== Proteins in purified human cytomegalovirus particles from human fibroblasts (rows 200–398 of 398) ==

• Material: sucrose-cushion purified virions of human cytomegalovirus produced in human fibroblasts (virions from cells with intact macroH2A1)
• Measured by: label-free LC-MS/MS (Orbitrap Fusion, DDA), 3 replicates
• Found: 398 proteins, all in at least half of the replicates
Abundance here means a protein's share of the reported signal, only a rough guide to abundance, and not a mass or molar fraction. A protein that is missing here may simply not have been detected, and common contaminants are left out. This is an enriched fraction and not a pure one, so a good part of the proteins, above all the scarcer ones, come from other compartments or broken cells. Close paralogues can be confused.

DNAJA1 (DnaJ homolog subfamily A member 1): 41 ppm, known location: membrane and cytoplasm; RPL24 (Large ribosomal subunit protein eL24): 41 ppm, known location: cytoplasm; PARK7 (Parkinson disease protein 7): 41 ppm, known location: cell membrane and cytoplasm; APOD (Apolipoprotein D): 40 ppm, known location: secreted; GDI2 (Rab GDP dissociation inhibitor beta): 40 ppm, known location: cytoplasm and membrane; PPP2R1B (Serine/threonine-protein phosphatase 2A 65 kDa regulatory subunit A beta isoform): 40 ppm; RPL10 (Large ribosomal subunit protein uL16): 40 ppm, known location: cytoplasm; UBA1 (Ubiquitin-like modifier-activating enzyme 1): 39 ppm, known location: cytoplasm and mitochondrion; CAP1 (Adenylyl cyclase-associated protein 1): 39 ppm, known location: cell membrane; YWHAE (14-3-3 protein epsilon): 39 ppm, known location: nucleus and cytoplasm; RPS8 (Small ribosomal subunit protein eS8): 36 ppm, detected in 2 of 3, known location: cytoplasm and membrane; ISG15 (Ubiquitin-like protein ISG15): 35 ppm, known location: cytoplasm and secreted; UL104 (Portal protein) from Human cytomegalovirus: 35 ppm.
TPM3 (Tropomyosin alpha-3 chain): 35 ppm, known location: cytoplasm and cytoskeleton; HSPA2 (Heat shock-related 70 kDa protein 2): 34 ppm, known location: cytoplasm and cytoskeleton; CANX (Calnexin): 34 ppm, known location: endoplasmic reticulum and mitochondrion; LDHC (L-lactate dehydrogenase C chain): 33 ppm, known location: cytoplasm; RPL27A (Large ribosomal subunit protein uL15): 33 ppm, known location: cytoplasm; RPL10A (Large ribosomal subunit protein uL1): 33 ppm, known location: cytoplasm; CAV1 (Caveolin-1): 31 ppm, known location: Golgi and cell membrane; RPL21 (Large ribosomal subunit protein eL21): 31 ppm, known location: cytoplasm and cytosol; INHBB (Inhibin beta B chain): 31 ppm, known location: secreted; FAM98A (Protein FAM98A): 31 ppm; EZR (Ezrin): 30 ppm, known location: apical cell membrane and cell projection; MON2 (Protein MON2 homolog): 30 ppm, known location: early endosome membrane; UL119 (Membrane glycoprotein UL119) from Human cytomegalovirus: 29 ppm, detected in 2 of 3.
MYOF (Myoferlin): 28 ppm, known location: cell membrane and nucleus; GNE (Bifunctional UDP-N-acetylglucosamine 2-epimerase/N-acetylmannosamine kinase): 28 ppm, known location: cytoplasm and cytosol; RPS3 (Small ribosomal subunit protein uS3): 27 ppm, known location: cytoplasm and nucleus; GFAP (Glial fibrillary acidic protein): 27 ppm, known location: cytoplasm; VCP (Transitional endoplasmic reticulum ATPase): 27 ppm, known location: cytoplasm and cytosol; US22 (Tegument protein US22) from Human cytomegalovirus: 27 ppm; RAB10 (Ras-related protein Rab-10): 26 ppm, known location: cytoplasmic vesicle membrane and Golgi; RPL17 (Large ribosomal subunit protein uL22): 26 ppm, known location: cytoplasm; TCP1 (T-complex protein 1 subunit alpha): 26 ppm, known location: cytoplasm and cytosol; ARPC2 (Actin-related protein 2/3 complex subunit 2): 25 ppm, known location: cytoplasm and cytoskeleton; RAB5C (Ras-related protein Rab-5C): 24 ppm, detected in 2 of 3, known location: cell membrane and early endosome membrane; ADH5 (Alcohol dehydrogenase class-3): 24 ppm, known location: cytoplasm; RPS25 (Small ribosomal subunit protein eS25): 24 ppm, known location: cytoplasm.
CPNE1 (Copine-1): 24 ppm, known location: nucleus and cytoplasm; NME2 (Nucleoside diphosphate kinase B): 24 ppm, known location: cytoplasm and cell projection; NME2P1 (Putative nucleoside diphosphate kinase): 24 ppm; SAR1A (Small COPII coat GTPase SAR1A): 24 ppm, known location: endoplasmic reticulum and Golgi; CCT7 (T-complex protein 1 subunit eta): 23 ppm, known location: cytoplasm; TPM1 (Tropomyosin alpha-1 chain): 23 ppm, known location: cytoplasm and cytoskeleton; RPL7A (Large ribosomal subunit protein eL8): 23 ppm, known location: cytoplasm; RND2 (Rho-related GTP-binding protein RhoN): 23 ppm, known location: cytoplasmic vesicle and secretory vesicle; DSTN (Destrin): 22 ppm; SAR1B (Small COPII coat GTPase SAR1B): 22 ppm, known location: endoplasmic reticulum and Golgi; RAB13 (Ras-related protein Rab-13): 22 ppm, known location: cell membrane and cytoplasmic vesicle membrane; SERPINE2 (Glia-derived nexin): 22 ppm, known location: secreted and extracellular space; ACTBL2 (Beta-actin-like protein 2): 22 ppm, known location: cytoplasm and cytoskeleton.
PPIB (Peptidyl-prolyl cis-trans isomerase B): 22 ppm, known location: virion and endoplasmic reticulum; RAB7A (Ras-related protein Rab-7a): 21 ppm, known location: cytoplasmic vesicle and phagosome membrane; ANXA7 (Annexin A7): 21 ppm; GNB1 (Guanine nucleotide-binding protein G(I)/G(S)/G(T) subunit beta-1): 21 ppm; RPS18 (Small ribosomal subunit protein uS13): 21 ppm, known location: cytoplasm; LPP (Lipoma-preferred partner): 20 ppm, known location: nucleus and cytoplasm; PGAM4 (Probable phosphoglycerate mutase 4): 20 ppm; CCT6B (T-complex protein 1 subunit zeta-2): 20 ppm, known location: cytoplasm; CRABP2 (Cellular retinoic acid-binding protein 2): 20 ppm, known location: cytoplasm and endoplasmic reticulum; CLIC4 (Chloride intracellular channel protein 4): 19 ppm, known location: cytoplasm and cytoskeleton; AHCY (Adenosylhomocysteinase): 19 ppm, known location: cytoplasm and melanosome; FSCN1 (Fascin): 19 ppm, known location: cytoplasm and cytosol; UL93 (Capsid vertex component 1) from Human cytomegalovirus: 19 ppm.
SEPTIN2 (Septin-2): 19 ppm, known location: cytoplasm and cytoskeleton; ARHGDIA (Rho GDP-dissociation inhibitor 1): 19 ppm, known location: cytoplasm; PCYT1A (Choline-phosphate cytidylyltransferase A): 19 ppm, known location: cytoplasm and cytosol; BLVRB (Flavin reductase (NADPH)): 18 ppm, known location: cytoplasm; RPLP0 (Large ribosomal subunit protein uL10): 18 ppm, known location: nucleus and cytoplasm; RPS5 (Small ribosomal subunit protein uS7): 18 ppm, known location: cytoplasm and nucleus; CKB (Creatine kinase B-type): 18 ppm, known location: cytoplasm and cytosol; RPL18A (Large ribosomal subunit protein eL20): 18 ppm, known location: cytoplasm; RPL11 (Large ribosomal subunit protein uL5): 17 ppm, detected in 2 of 3, known location: nucleus and nucleolus; CYB5R3 (NADH-cytochrome b5 reductase 3): 17 ppm, known location: endoplasmic reticulum and mitochondrion; RPL28 (Large ribosomal subunit protein eL28): 16 ppm, known location: cytoplasm; PDLIM5 (PDZ and LIM domain protein 5): 16 ppm, known location: postsynaptic density and presynapse; RPL6 (Large ribosomal subunit protein eL6): 16 ppm, known location: cytoplasm and cytosol.
PSMA6 (Proteasome subunit alpha type-6): 15 ppm, known location: cytoplasm and nucleus; MYDGF (Myeloid-derived growth factor): 15 ppm, detected in 2 of 3, known location: secreted and endoplasmic reticulum; LGALS3 (Galectin-3): 15 ppm, known location: cytoplasm and nucleus; TLN1 (Talin-1): 15 ppm, known location: cell projection and ruffle membrane; ACTR2 (Actin-related protein 2): 15 ppm, detected in 2 of 3, known location: cytoplasm and cytoskeleton; TKT (Transketolase): 15 ppm; NT5E (5'-nucleotidase): 14 ppm, known location: cell membrane; FHL1 (Four and a half LIM domains protein 1): 14 ppm, known location: cytoplasm and nucleus; RPS3A (Small ribosomal subunit protein eS1): 14 ppm, detected in 2 of 3, known location: cytoplasm and nucleus; RAB8A (Ras-related protein Rab-8A): 14 ppm, known location: cell membrane and Golgi; RPL10L (Ribosomal protein uL16-like): 14 ppm, known location: cytoplasm; DMD (Dystrophin): 14 ppm, known location: cell membrane and sarcolemma; OTUD4 (OTU domain-containing protein 4): 14 ppm, known location: cytoplasm and nucleus.
RPSA2 (Small ribosomal subunit protein uS2B): 13 ppm, known location: cell membrane and cytoplasm; RPSA (Small ribosomal subunit protein uS2): 13 ppm, known location: cell membrane and cytoplasm; SURF4 (Surfeit locus protein 4): 13 ppm, detected in 2 of 3, known location: endoplasmic reticulum and Golgi; RPS19 (Small ribosomal subunit protein eS19): 13 ppm, known location: cytoplasm and nucleus; CD44 (CD44 antigen): 13 ppm, detected in 2 of 3, known location: cell membrane and cell projection; RPL14 (Large ribosomal subunit protein eL14): 13 ppm, known location: cytoplasm; RPL3 (Large ribosomal subunit protein uL3): 13 ppm, detected in 2 of 3, known location: nucleus and nucleolus; PRDX4 (Peroxiredoxin-4): 13 ppm, known location: cytoplasm and endoplasmic reticulum; HSPH1 (Heat shock protein 105 kDa): 13 ppm, detected in 2 of 3, known location: cytoplasm; SERPINB2 (Plasminogen activator inhibitor 2): 13 ppm, known location: cytoplasm and secreted; RPL27 (Large ribosomal subunit protein eL27): 13 ppm, known location: cytoplasm and cytosol; EIF4H (Eukaryotic translation initiation factor 4H): 12 ppm, detected in 2 of 3, known location: cytoplasm and perinuclear region; PPA1 (Inorganic pyrophosphatase): 12 ppm, detected in 2 of 3, known location: cytoplasm.
AKR1A1 (Aldo-keto reductase family 1 member A1): 12 ppm, known location: cytoplasm and cytosol; RNH1 (Ribonuclease inhibitor): 12 ppm, known location: cytoplasm and nucleus; ATP2B4 (Plasma membrane calcium-transporting ATPase 4): 12 ppm, known location: cell membrane and cell projection; STXBP1 (Syntaxin-binding protein 1): 11 ppm, known location: cytoplasm and cytosol; PPP1CC (Serine/threonine-protein phosphatase PP1-gamma catalytic subunit): 11 ppm, known location: cytoplasm and nucleus; HTRA1 (Serine protease HTRA1): 11 ppm, known location: cell membrane and secreted; RALA (Ras-related protein Ral-A): 10 ppm, known location: cell membrane and cleavage furrow; RPS10 (Small ribosomal subunit protein eS10): 10 ppm, known location: cytoplasm and nucleus; RPL23A (Large ribosomal subunit protein uL23): 10 ppm, known location: cytoplasm and nucleus; TUBB6 (Tubulin beta-6 chain): 10 ppm, detected in 2 of 3, known location: cytoplasm and cytoskeleton; SUMO1 (Small ubiquitin-related modifier 1): 9.7 ppm, detected in 2 of 3, known location: nucleus and cytoplasm; ATP1B3 (Sodium/potassium-transporting ATPase subunit beta-3): 9.7 ppm, known location: apical cell membrane and basolateral cell membrane; VPS45 (Vacuolar protein sorting-associated protein 45): 9.5 ppm, known location: Golgi and endosome membrane.
RPLP0P6 (Putative ribosomal protein uL10-like): 9.4 ppm, detected in 2 of 3; YKT6 (Synaptobrevin homolog YKT6): 9.4 ppm, known location: cytoplasm and cytosol; TPT1 (Translationally-controlled tumor protein): 9.3 ppm, known location: cytoplasm; TM9SF2 (Transmembrane 9 superfamily member 2): 9.3 ppm, detected in 2 of 3, known location: endosome membrane and Golgi; FLNC (Filamin-C): 9.3 ppm, known location: cytoplasm and membrane; CSNK1A1L (Casein kinase I isoform alpha-like): 9.2 ppm, detected in 2 of 3, known location: cytoplasm; RAB2B (Ras-related protein Rab-2B): 9.2 ppm, detected in 2 of 3, known location: cell membrane and endoplasmic reticulum; LRRC59 (Leucine-rich repeat-containing protein 59): 8.8 ppm, detected in 2 of 3, known location: microsome membrane and endoplasmic reticulum; RAB3B (Ras-related protein Rab-3B): 8.7 ppm, detected in 2 of 3, known location: cell membrane and Golgi; RHOC (Rho-related GTP-binding protein RhoC): 8.5 ppm, known location: cell membrane and cleavage furrow; STIP1 (Stress-induced-phosphoprotein 1): 8.5 ppm, known location: cytoplasm and nucleus; ARPC1B (Actin-related protein 2/3 complex subunit 1B): 8.4 ppm, detected in 2 of 3, known location: cytoplasm and cytoskeleton; CAPZA1 (F-actin-capping protein subunit alpha-1): 8.3 ppm, detected in 2 of 3, known location: cytoplasm and cytoskeleton.
PEBP1 (Phosphatidylethanolamine-binding protein 1): 8.2 ppm, detected in 2 of 3, known location: cytoplasm; RPS11 (Small ribosomal subunit protein uS17): 7.9 ppm, detected in 2 of 3, known location: cytoplasm and nucleus; RPL13 (Large ribosomal subunit protein eL13): 7.9 ppm, known location: cytoplasm; GNG12 (Guanine nucleotide-binding protein G(I)/G(S)/G(O) subunit gamma-12): 7.7 ppm, known location: cell membrane; RPS7 (Small ribosomal subunit protein eS7): 7.7 ppm, detected in 2 of 3, known location: cytoplasm and cytoskeleton; B2M (Beta-2-microglobulin): 7.6 ppm, known location: secreted and cell surface; RPS15A (Small ribosomal subunit protein uS8): 7.6 ppm, known location: cytoplasm and nucleus; AHR (Aryl hydrocarbon receptor): 7.2 ppm, known location: cytoplasm and nucleus; TNC (Tenascin): 7.2 ppm, detected in 2 of 3, known location: secreted and extracellular space; ATP6V1A (V-type proton ATPase catalytic subunit A): 7.1 ppm, known location: cytoplasm and cytosol; RPL23 (Large ribosomal subunit protein uL14): 7 ppm, detected in 2 of 3, known location: cytoplasm; ARF5 (ADP-ribosylation factor 5): 6.9 ppm, detected in 2 of 3, known location: Golgi and cytoplasm; SNX18 (Sorting nexin-18): 6.9 ppm, known location: endomembrane system and endosome membrane.
EMILIN1 (EMILIN-1): 6.8 ppm, known location: secreted and extracellular space; RPL35A (Large ribosomal subunit protein eL33): 6.8 ppm, detected in 2 of 3, known location: cytoplasm; PDGFRA (Platelet-derived growth factor receptor alpha): 6.7 ppm, known location: cell membrane and cell projection; RAB6A (Ras-related protein Rab-6A): 6.6 ppm, detected in 2 of 3, known location: Golgi and cytoplasmic vesicle; AP2M1 (AP-2 complex subunit mu): 6.6 ppm, detected in 2 of 3, known location: cell membrane and membrane; CTNND1 (Catenin delta-1): 6.6 ppm, detected in 2 of 3, known location: cell junction and adherens junction; IQGAP3 (Ras GTPase-activating-like protein IQGAP3): 6.5 ppm; UBE2N (Ubiquitin-conjugating enzyme E2 N): 6.3 ppm, known location: nucleus and cytoplasm; ANOS1 (Anosmin-1): 6.2 ppm, known location: cell membrane and secreted; ITGA2 (Integrin alpha-2): 6.1 ppm, known location: membrane; BSG (Basigin): 6.1 ppm, known location: melanosome and cell membrane; MX1 (Interferon-induced GTP-binding protein Mx1): 5.9 ppm, detected in 2 of 3, known location: cytoplasm and endoplasmic reticulum; PTBP1 (Polypyrimidine tract-binding protein 1): 5.8 ppm, known location: nucleus.
YWHAG (14-3-3 protein gamma): 5.8 ppm, known location: cytoplasm and cytosol; SEPTIN7 (Septin-7): 5.8 ppm, known location: cytoplasm and chromosome; PSMA7 (Proteasome subunit alpha type-7): 5.6 ppm, known location: cytoplasm and nucleus; RAB35 (Ras-related protein Rab-35): 5.5 ppm, detected in 2 of 3, known location: cell membrane and membrane; UL98 (Alkaline nuclease) from Human cytomegalovirus: 5.4 ppm; RAB21 (Ras-related protein Rab-21): 5.3 ppm, known location: endoplasmic reticulum and Golgi; RAP1A (Ras-related protein Rap-1A): 5.2 ppm, detected in 2 of 3, known location: cell membrane and cytoplasm; ARPC3 (Actin-related protein 2/3 complex subunit 3): 5.2 ppm, detected in 2 of 3, known location: cytoplasm and cytoskeleton; NME1 (Nucleoside diphosphate kinase A): 5.1 ppm, known location: cytoplasm and nucleus; YWHAB (14-3-3 protein beta/alpha): 5.1 ppm, known location: cytoplasm and melanosome; HSD17B4 (Peroxisomal multifunctional enzyme type 2): 5 ppm, detected in 2 of 3, known location: peroxisome; RAB6B (Ras-related protein Rab-6B): 5 ppm, detected in 2 of 3, known location: Golgi and endoplasmic reticulum; IFI16 (Gamma-interferon-inducible protein 16): 4.9 ppm, detected in 2 of 3, known location: nucleus and cytoplasm.
RPL36AL (Ribosomal protein eL42-like): 4.8 ppm, known location: cytoplasm; DES (Desmin): 4.7 ppm, detected in 2 of 3, known location: cytoplasm and myofibril; EIF2S3 (Eukaryotic translation initiation factor 2 subunit 3): 4.7 ppm, detected in 2 of 3, known location: cytoplasm and cytosol; CAVIN1 (Caveolae-associated protein 1): 4.5 ppm, detected in 2 of 3, known location: membrane and caveola; UL122 (Regulatory protein IE2) from Human cytomegalovirus: 4.5 ppm, detected in 2 of 3; STAT1 (Signal transducer and activator of transcription 1-alpha/beta): 4.4 ppm, detected in 2 of 3, known location: cytoplasm and nucleus; GSTO1 (Glutathione S-transferase omega-1): 4.3 ppm, known location: cytoplasm and cytosol; RPL13A (Large ribosomal subunit protein uL13): 4.1 ppm, detected in 2 of 3, known location: cytoplasm; HNRNPA2B1 (Heterogeneous nuclear ribonucleoproteins A2/B1): 3.9 ppm, known location: nucleus and nucleoplasm; EIF3B (Eukaryotic translation initiation factor 3 subunit B): 3.9 ppm, known location: cytoplasm and stress granule; MX2 (Interferon-induced GTP-binding protein Mx2): 3.8 ppm, detected in 2 of 3, known location: cytoplasm and nucleus; SNX9 (Sorting nexin-9): 3.7 ppm, detected in 2 of 3, known location: cytoplasmic vesicle membrane and cell membrane; EPRS1 (Bifunctional glutamate/proline--tRNA ligase): 3.7 ppm, detected in 2 of 3, known location: cytoplasm and cytosol.
GANAB (Neutral alpha-glucosidase AB): 3.4 ppm, detected in 2 of 3, known location: endoplasmic reticulum and Golgi; DYSF (Dysferlin): 3 ppm, detected in 2 of 3, known location: cell membrane and sarcolemma; VAPA (Vesicle-associated membrane protein-associated protein A): 2.8 ppm, detected in 2 of 3, known location: endoplasmic reticulum and cell membrane; PRKCB (Protein kinase C beta type): 2.8 ppm, detected in 2 of 3, known location: cytoplasm and nucleus; RPL22 (Large ribosomal subunit protein eL22): 2.7 ppm, detected in 2 of 3, known location: cytoplasm; EIF5 (Eukaryotic translation initiation factor 5): 2.7 ppm, detected in 2 of 3, known location: cytoplasm; SERPINH1 (Serpin H1): 2.4 ppm, detected in 2 of 3, known location: endoplasmic reticulum; DNAJC7 (DnaJ homolog subfamily C member 7): 2.4 ppm, known location: cytoplasm and nucleus; EIF3L (Eukaryotic translation initiation factor 3 subunit L): 2.3 ppm, known location: cytoplasm; GNAI2 (Guanine nucleotide-binding protein G(i) subunit alpha-2): 2.3 ppm, detected in 2 of 3, known location: cytoplasm and cytoskeleton; ITGA3 (Integrin alpha-3): 2 ppm, detected in 2 of 3, known location: cell membrane and cell projection; SH3BGRL3 (SH3 domain-binding glutamic acid-rich-like protein 3): 1.9 ppm, detected in 2 of 3, known location: cytoplasm and cytosol; CSNK1D (Casein kinase I isoform delta): 1.8 ppm, detected in 2 of 3, known location: cytoplasm and nucleus.
RPL29 (Large ribosomal subunit protein eL29): 1.8 ppm, detected in 2 of 3, known location: cytoplasm; PSMD3 (26S proteasome non-ATPase regulatory subunit 3): 1.7 ppm, detected in 2 of 3; BICD2 (Protein bicaudal D homolog 2): 1.4 ppm, detected in 2 of 3, known location: Golgi and cytoplasm; PDIA4 (Protein disulfide-isomerase A4): 0.77 ppm, detected in 2 of 3, known location: endoplasmic reticulum and melanosome.